Title: ebna1bp2 (EBNA1 binding protein 2-like), Danio rerio [Q6DRD0]

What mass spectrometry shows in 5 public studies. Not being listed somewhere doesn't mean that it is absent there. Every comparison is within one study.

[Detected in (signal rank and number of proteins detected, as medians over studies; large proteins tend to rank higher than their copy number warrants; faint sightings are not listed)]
* liver; rank 980 of 5200 (1 study)
* PAC2 cells; rank 2000 of 6400 (1 study)
* larval trunk; rank 2600 of 5700 (1 study)
* larva; rank 2900 of 6000 (1 study)
* embryo; rank 2700 of 3800 (1 study)

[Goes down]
* zebrafish PAC2 embryonic cell line cultured cells; day 28 (late stationary phase) vs day 4 (early exponential phase): 1.6x (n=3)
* zebrafish PAC2 embryonic cell line cultured cells; day 18 (early stationary phase) vs day 7 (mid-exponential phase): 1.6x (n=3)